== FAD-binding PCMH-type domain-containing protein (CHLRE_08g370550v5), Chlamydomonas reinhardtii ==

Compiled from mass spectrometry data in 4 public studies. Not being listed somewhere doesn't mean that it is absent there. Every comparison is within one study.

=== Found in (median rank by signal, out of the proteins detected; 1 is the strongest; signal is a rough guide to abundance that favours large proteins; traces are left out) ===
* cultured cells  rank 4100 of 7100 (3 studies, 2100 to 7100)

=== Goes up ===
* very low CO2 (24 h) vs high CO2, in wild type, in Chlamydomonas reinhardtii CC-4349 cells grown photoautotrophically: 2.2-fold (n=6)
* very low CO2 (24 h) vs high CO2, in CP12 deletion mutant, in Chlamydomonas reinhardtii CC-4349 cells grown photoautotrophically: 2-fold (n=6)